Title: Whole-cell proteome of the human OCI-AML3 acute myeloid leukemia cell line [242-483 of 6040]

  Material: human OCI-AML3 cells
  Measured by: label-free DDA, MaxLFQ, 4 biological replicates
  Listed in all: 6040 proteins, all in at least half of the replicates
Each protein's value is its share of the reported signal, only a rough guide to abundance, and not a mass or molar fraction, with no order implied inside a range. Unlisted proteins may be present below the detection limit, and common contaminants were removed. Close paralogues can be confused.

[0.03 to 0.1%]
  ABCE1 – ATP-binding cassette sub-family E member 1
  ACADM – Medium-chain specific acyl-CoA dehydrogenase, mitochondrial
  ACADVL – Very long-chain specific acyl-CoA dehydrogenase, mitochondrial
  ACIN1 – Apoptotic chromatin condensation inducer 1
  ACO2 – Aconitate hydratase, mitochondrial
  ACTR2 – Actin-related protein 2
  ADAR – Double-stranded RNA-specific adenosine deaminase
  AHCY – Adenosylhomocysteinase
  ANXA11 – Annexin A11
  ANXA5 – Annexin A5
  AP1B1 – AP-1 complex subunit beta-1
  ARF1 – ADP-ribosylation factor 1
  ARHGAP45 – Rho GTPase-activating protein 45
  ARHGDIA – Rho GDP-dissociation inhibitor 1
  ARHGEF2 – Rho guanine nucleotide exchange factor 2
  ARPC1B – Actin-related protein 2/3 complex subunit 1B
  ARPC2 – Actin-related protein 2/3 complex subunit 2
  ARPC5 – Actin-related protein 2/3 complex subunit 5
  ATL3 – Atlastin-3
  ATP1A1 – Sodium/potassium-transporting ATPase subunit alpha-1
  ATP2A2 – Sarcoplasmic/endoplasmic reticulum calcium ATPase 2
  BANF1 – Barrier-to-autointegration factor
  BCLAF1 – Bcl-2-associated transcription factor 1
  C1QBP – Complement component 1 Q subcomponent-binding protein, mitochondrial
  CACYBP – Calcyclin-binding protein
  CAND1 – Cullin-associated NEDD8-dissociated protein 1
  CAPZA1 – F-actin-capping protein subunit alpha-1
  CAPZB – F-actin-capping protein subunit beta
  CCAR2 – Cell cycle and apoptosis regulator protein 2
  CHD4 – Chromodomain-helicase-DNA-binding protein 4
  CKAP5 – Cytoskeleton-associated protein 5
  CNDP2 – Cytosolic non-specific dipeptidase
  COPA – Coatomer subunit alpha
  COPB1 – Coatomer subunit beta
  COPG1 – Coatomer subunit gamma-1
  COX4I1 – Cytochrome c oxidase subunit 4 isoform 1, mitochondrial
  CS – Citrate synthase, mitochondrial
  CYRIB – CYFIP-related Rac1 interactor B
  DARS1 – Aspartate--tRNA ligase, cytoplasmic
  DBN1 – Drebrin
  DDB1 – DNA damage-binding protein 1
  DDX1 – ATP-dependent RNA helicase DDX1
  DDX17 – Probable ATP-dependent RNA helicase DDX17
  DDX3X – ATP-dependent RNA helicase DDX3X
  DHX15 – ATP-dependent RNA helicase DHX15
  DLD – Dihydrolipoyl dehydrogenase, mitochondrial
  DNAJA1 – DnaJ homolog subfamily A member 1
  DNMT1 – DNA (cytosine-5)-methyltransferase 1
  DUT – Deoxyuridine 5'-triphosphate nucleotidohydrolase, mitochondrial
  ECH1 – Delta(3,5)-Delta(2,4)-dienoyl-CoA isomerase, mitochondrial
  EEF1B2 – Elongation factor 1-beta
  EFTUD2 – 116 kDa U5 small nuclear ribonucleoprotein component
  EIF2S3/EIF2S3B – Eukaryotic translation initiation factor 2 subunit 3
  EIF3B – Eukaryotic translation initiation factor 3 subunit B
  EIF3C/EIF3CL – Eukaryotic translation initiation factor 3 subunit C
  EIF3L – Eukaryotic translation initiation factor 3 subunit L
  EIF4B – Eukaryotic translation initiation factor 4B
  EIF5B – Eukaryotic translation initiation factor 5B
  ERP29 – Endoplasmic reticulum resident protein 29
  EZR – Ezrin
  FBL – rRNA 2'-O-methyltransferase fibrillarin
  FKBP4 – Peptidyl-prolyl cis-trans isomerase FKBP4
  FLNB – Filamin-B
  FMC1/LUC7L2 – Protein FMC1 homolog
  FUBP1 – Far upstream element-binding protein 1
  FUS – RNA-binding protein FUS
  G3BP1 – Ras GTPase-activating protein-binding protein 1
  G3BP2 – Ras GTPase-activating protein-binding protein 2
  GARS1 – Glycine--tRNA ligase
  GART – Trifunctional purine biosynthetic protein adenosine-3
  GATD3 – Glutamine amidotransferase-like class 1 domain-containing protein 3, mitochondrial
  GLO1 – Lactoylglutathione lyase
  GLOD4 – Glyoxalase domain-containing protein 4
  GLUD1 – Glutamate dehydrogenase 1, mitochondrial
  GMPS – GMP synthase [glutamine-hydrolyzing]
  GNAI2 – Guanine nucleotide-binding protein G(i) subunit alpha-2
  GNB1 – Guanine nucleotide-binding protein G(I)/G(S)/G(T) subunit beta-1
  GSTO1 – Glutathione S-transferase omega-1
  GSTP1 – Glutathione S-transferase P
  HCLS1 – Hematopoietic lineage cell-specific protein
  HDGF – Hepatoma-derived growth factor
  HDLBP – Vigilin
  HMGB2 – High mobility group protein B2
  HNRNPAB – Heterogeneous nuclear ribonucleoprotein A/B
  HNRNPDL – Heterogeneous nuclear ribonucleoprotein D-like
  HNRNPF – Heterogeneous nuclear ribonucleoprotein F
  HNRNPUL2 – Heterogeneous nuclear ribonucleoprotein U-like protein 2
  HSD17B4 – Peroxisomal multifunctional enzyme type 2
  HSPA6 – Heat shock 70 kDa protein 6
  HSPE1 – 10 kDa heat shock protein, mitochondrial
  HUWE1 – E3 ubiquitin-protein ligase HUWE1
  HYOU1 – Hypoxia up-regulated protein 1
  IARS1 – Isoleucine--tRNA ligase, cytoplasmic
  IDH2 – Isocitrate dehydrogenase [NADP], mitochondrial
  ILF2 – Interleukin enhancer-binding factor 2
  INPP5D – Phosphatidylinositol 3,4,5-trisphosphate 5-phosphatase 1
  IRF2BP2 – Interferon regulatory factor 2-binding protein 2
  KARS1 – Lysine--tRNA ligase
  KHDRBS1 – KH domain-containing, RNA-binding, signal transduction-associated protein 1
  KIF5B – Kinesin-1 heavy chain
  KPNA2 – Importin subunit alpha-1
  KTN1 – Kinectin
  LAP3 – Cytosol aminopeptidase
  LARS1 – Leucine--tRNA ligase, cytoplasmic
  LASP1 – LIM and SH3 domain protein 1
  LMNB2 – Lamin-B2
  LRRC59 – Leucine-rich repeat-containing protein 59
  LTA4H – Leukotriene A-4 hydrolase
  LYZ – Lysozyme C
  MAN2B1 – Lysosomal alpha-mannosidase
  MAT2A – S-adenosylmethionine synthase isoform type-2
  MCM2 – DNA replication licensing factor MCM2
  MDH1 – Malate dehydrogenase, cytoplasmic
  MICAL1 – [F-actin]-monooxygenase MICAL1
  MIF – Macrophage migration inhibitory factor
  MKI67 – Proliferation marker protein Ki-67
  MNDA – Myeloid cell nuclear differentiation antigen
  MOB4 – MOB-like protein phocein
  MRC2 – C-type mannose receptor 2
  MTPN – Myotrophin
  MYBBP1A – Myb-binding protein 1A
  MYO1G – Unconventional myosin-Ig
  NAP1L1 – Nucleosome assembly protein 1-like 1
  NASP – Nuclear autoantigenic sperm protein
  NCF1/NCF1B/NCF1C – Neutrophil cytosol factor 1
  NOP56 – Nucleolar protein 56
  NSF – Vesicle-fusing ATPase
  NSUN2 – RNA cytosine C(5)-methyltransferase NSUN2
  NUDC – Nuclear migration protein nudC
  OLA1 – Obg-like ATPase 1
  PAICS – Bifunctional phosphoribosylaminoimidazole carboxylase/phosphoribosylaminoimidazole succinocarboxamide synthetase
  PAK2 – Serine/threonine-protein kinase PAK 2
  PCBP2 – Poly(rC)-binding protein 2
  PEBP1 – Phosphatidylethanolamine-binding protein 1
  PFAS – Phosphoribosylformylglycinamidine synthase
  PFKL – ATP-dependent 6-phosphofructokinase, liver type
  PHB2 – Prohibitin-2
  PLIN3 – Perilipin-3
  PPA1 – Inorganic pyrophosphatase
  PPM1G – Protein phosphatase 1G
  PPP1CA – Serine/threonine-protein phosphatase PP1-alpha catalytic subunit
  PRPF19 – Pre-mRNA-processing factor 19
  PRRC2C – Protein PRRC2C
  PSMA1 – Proteasome subunit alpha type-1
  PSMA5 – Proteasome subunit alpha type-5
  PSMD1 – 26S proteasome non-ATPase regulatory subunit 1
  PSMD2 – 26S proteasome non-ATPase regulatory subunit 2
  PSME2 – Proteasome activator complex subunit 2
  PTGES3 – Prostaglandin E synthase 3
  PTPRC – Receptor-type tyrosine-protein phosphatase C
  PYCARD – Apoptosis-associated speck-like protein containing a CARD
  QARS1 – Glutamine--tRNA ligase
  RAB11A – Ras-related protein Rab-11A
  RAB7A – Ras-related protein Rab-7a
  RAC2 – Ras-related C3 botulinum toxin substrate 2
  RANBP1 – Ran-specific GTPase-activating protein
  RANBP2 – E3 SUMO-protein ligase RanBP2
  RANGAP1 – Ran GTPase-activating protein 1
  RAP1B/RAP1BL – Ras-related protein Rap-1b
  RARS1 – Arginine--tRNA ligase, cytoplasmic
  RBBP7 – Histone-binding protein RBBP7
  RBMX – RNA-binding motif protein, X chromosome
  RCC2 – Protein RCC2
  RHOA – Transforming protein RhoA
  RPL10 – Large ribosomal subunit protein uL16
  RPL11 – Large ribosomal subunit protein uL5
  RPL13 – Large ribosomal subunit protein eL13
  RPL13A – Large ribosomal subunit protein uL13
  RPL18 – Large ribosomal subunit protein eL18
  RPL18A – Large ribosomal subunit protein eL20
  RPL19 – Large ribosomal subunit protein eL19
  RPL23 – Large ribosomal subunit protein uL14
  RPL23A – Large ribosomal subunit protein uL23
  RPL24 – Large ribosomal subunit protein eL24
  RPL27A – Large ribosomal subunit protein uL15
  RPL32 – Large ribosomal subunit protein eL32
  RPL34 – Large ribosomal subunit protein eL34
  RPL9 – Large ribosomal subunit protein uL6
  RPN2 – Dolichyl-diphosphooligosaccharide--protein glycosyltransferase subunit 2
  RPS11 – Small ribosomal subunit protein uS17
  RPS13 – Small ribosomal subunit protein uS15
  RPS14 – Small ribosomal subunit protein uS11
  RPS15A – Small ribosomal subunit protein uS8
  RPS16 – Small ribosomal subunit protein uS9
  RPS17 – Small ribosomal subunit protein eS17
  RPS18 – Small ribosomal subunit protein uS13
  RPS20 – Small ribosomal subunit protein uS10
  RPS25 – Small ribosomal subunit protein eS25
  RPS27 – Small ribosomal subunit protein eS27
  RPS6 – Small ribosomal subunit protein eS6
  RPS7 – Small ribosomal subunit protein eS7
  RPS8 – Small ribosomal subunit protein eS8
  RRBP1 – Ribosome-binding protein 1
  RUVBL1 – RuvB-like 1
  RUVBL2 – RuvB-like 2
  SATB1 – DNA-binding protein SATB1
  SDHA – Succinate dehydrogenase [ubiquinone] flavoprotein subunit, mitochondrial
  SERPINB1 – Leukocyte elastase inhibitor
  SF3A1 – Splicing factor 3A subunit 1
  SF3B2 – Splicing factor 3B subunit 2
  SF3B3 – Splicing factor 3B subunit 3
  SH3BGRL3 – SH3 domain-binding glutamic acid-rich-like protein 3
  SHMT2 – Serine hydroxymethyltransferase, mitochondrial
  SLC25A3 – Solute carrier family 25 member 3
  SMARCA5 – SWI/SNF-related matrix-associated actin-dependent regulator of chromatin subfamily A member 5
  SMC1A – Structural maintenance of chromosomes protein 1A
  SMC3 – Structural maintenance of chromosomes protein 3
  SNRNP70 – U1 small nuclear ribonucleoprotein 70 kDa
  SRRM2 – Serine/arginine repetitive matrix protein 2
  SRRT – Serrate RNA effector molecule homolog
  SRSF1 – Serine/arginine-rich splicing factor 1
  SRSF3 – Serine/arginine-rich splicing factor 3
  SRSF7 – Serine/arginine-rich splicing factor 7
  ST13/ST13P5 – Hsc70-interacting protein
  STRAP – Serine-threonine kinase receptor-associated protein
  SUB1 – Activated RNA polymerase II transcriptional coactivator p15
  SUMO2 – Small ubiquitin-related modifier 2
  SUPT16H – FACT complex subunit SPT16
  THRAP3 – Thyroid hormone receptor-associated protein 3
  TOP1 – DNA topoisomerase 1
  TOP2B – DNA topoisomerase 2-beta
  TPP2 – Tripeptidyl-peptidase 2
  TRAP1 – Heat shock protein 75 kDa, mitochondrial
  TTLL12 – Tubulin--tyrosine ligase-like protein 12
  TXNDC5 – Thioredoxin domain-containing protein 5
  TYMP – Thymidine phosphorylase
  U2AF2 – Splicing factor U2AF 65 kDa subunit
  UBE2L3 – Ubiquitin-conjugating enzyme E2 L3
  UBE2N – Ubiquitin-conjugating enzyme E2 N
  UNC13D – Protein unc-13 homolog D
  UQCRC1 – Cytochrome b-c1 complex subunit 1, mitochondrial
  UQCRC2 – Cytochrome b-c1 complex subunit 2, mitochondrial
  VAPA – Vesicle-associated membrane protein-associated protein A
  VCL – Vinculin
  VDAC2 – Non-selective voltage-gated ion channel VDAC2
  VDAC3 – Non-selective voltage-gated ion channel VDAC3
  VPS35 – Vacuolar protein sorting-associated protein 35
  XPO1 – Exportin-1
  YARS1 – Tyrosine--tRNA ligase, cytoplasmic
  YBX1 – Y-box-binding protein 1
  YWHAB – 14-3-3 protein beta/alpha
  YWHAQ – 14-3-3 protein theta